## CAST Calpastatin, Equus caballus [A0A3Q2LD09]

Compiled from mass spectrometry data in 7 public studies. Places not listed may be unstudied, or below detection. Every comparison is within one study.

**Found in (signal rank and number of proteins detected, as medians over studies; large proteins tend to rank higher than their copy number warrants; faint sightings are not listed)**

* right ventricle; rank 260 of 4600 (1 study)
* left atrium; rank 210 of 3100 (3 studies, 190 to 340)
* myofibroblasts; rank 220 of 3200 (1 study)
* right atrium; rank 280 of 3900 (2 studies, 210 to 350)
* left ventricle; rank 310 of 3600 (2 studies, 260 to 370)
* superficial digital flexor tendon; rank 420 of 4600 (1 study)
* deep digital flexor tendon; rank 420 of 3900 (1 study)
* common digital extensor tendon; rank 460 of 3800 (1 study)
* endometrium; rank 1100 of 2000 (1 study)
* articular cartilage; rank 1900 of 3000 (1 study)